**ZNF469 – Zinc finger protein 469 in Homo sapiens [Q96JG9]**

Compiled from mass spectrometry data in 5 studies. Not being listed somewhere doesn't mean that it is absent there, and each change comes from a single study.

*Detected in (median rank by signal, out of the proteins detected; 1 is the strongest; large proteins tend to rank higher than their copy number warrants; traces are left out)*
* choroid plexus organoids; #2700 of 6300 (1 study)
* parietal cortex; #2400 of 3700 (1 study)
* cerebral organoids; #3200 of 6100 (1 study)
* tumor; #3700 of 6200 (1 study)

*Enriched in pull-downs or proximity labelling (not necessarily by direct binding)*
* HA-RPB3 pull-down vs untagged control pull-down — anti-HA pull-downs of the chromatin fraction from human U2OS SPT6-AID cells — quantified only in HA-RPB3 control (n=3)

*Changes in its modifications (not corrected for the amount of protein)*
* T425 phosphorylation (Q96JG9): 10% serum (10 min) vs untreated — human cardiac myocytes (HCM) in culture — 7.6× higher (n=4)